# Saccharomyces cerevisiae VPS4 – Vacuolar protein sorting-associated protein 4 [P52917]

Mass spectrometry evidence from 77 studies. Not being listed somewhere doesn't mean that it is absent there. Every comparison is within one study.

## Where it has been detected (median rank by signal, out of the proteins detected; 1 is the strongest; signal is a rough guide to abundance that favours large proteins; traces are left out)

cultured cells: #1200 of 3300 (70 studies, middle half 930 to 1500)
meiotic cells: #1200 of 2600 (1 study)
colonies: #1300 of 2500 (1 study)

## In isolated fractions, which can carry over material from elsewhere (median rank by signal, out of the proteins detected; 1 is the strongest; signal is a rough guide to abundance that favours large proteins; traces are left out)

cultured cells, nucleus: #900 of 3400 (1 study)
cultured cells, chromatin: #1400 of 4600 (1 study)

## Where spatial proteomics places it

endosome: yeast cells

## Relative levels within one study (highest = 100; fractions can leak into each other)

fractions of cultured cells: whole 100, carbonate-washed membranes 66, crude membranes 59, ER membranes, Rtn1 immunoisolation 49

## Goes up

Saccharomyces cerevisiae chemostat cultures at dilution rate 0.2 per hour | nitrogen limitation (C/N 30) vs carbon limitation | 1.4× (n=2)
Saccharomyces cerevisiae chemostat cultures at dilution rate 0.2 per hour | nitrogen limitation (C/N 50) vs carbon limitation | 1.5× (n=2)
Saccharomyces cerevisiae cells | Hsf1 depletion with Msn2/Msn4 deletion vs wild type, at 42 °C for 60 min | 1.8× (n=3)
clarified lysate of Saccharomyces cerevisiae BY4742 cells from log-phase culture | desiccated and rehydrated soluble fraction vs total lysate | 1.6× (n=3)

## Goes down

soluble fraction of Saccharomyces cerevisiae cultures | 46 °C for 30 min vs 25 °C | 2.6× (n=3)
chromatin fraction of alpha-factor G1-arrested Saccharomyces cerevisiae cells | Zeocin vs untreated, in wild-type cells | 1.3× (n=3)
Saccharomyces cerevisiae cells | 42 °C for 60 min vs 25 °C, wild type | 2.6× (n=3)
whole-cell homogenate of Saccharomyces cerevisiae (strain SSY122) cells grown in SCD medium | 2 ug/ml tunicamycin (3 h) vs untreated | 1.5× (n=3)

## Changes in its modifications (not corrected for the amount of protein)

S120 phosphorylation (P52917): Saccharomyces cerevisiae wild-type cells grown in synthetic dextrose complete medium | nitrogen starvation vs exponential growth, wild type | 1.9× lower (n=6)
S356 phosphorylation (P52917): Saccharomyces cerevisiae cells grown in SD medium | 8 days of starvation vs exponential growth, both untreated | quantified only in day 8 untreated (n=3)